## Danio rerio zgc:153867 – Zgc:153867

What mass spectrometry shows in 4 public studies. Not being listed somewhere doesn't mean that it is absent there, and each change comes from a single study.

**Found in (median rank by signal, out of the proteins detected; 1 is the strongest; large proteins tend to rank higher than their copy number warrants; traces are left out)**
atrium	#540 of 5300 (1 study)
testis	#290 of 1100 (1 study)
liver	#270 of 700 (1 study)
ventricle	#1100 of 5000 (1 study)
embryo	#1900 of 7700 (1 study)
larva	#2800 of 6000 (1 study)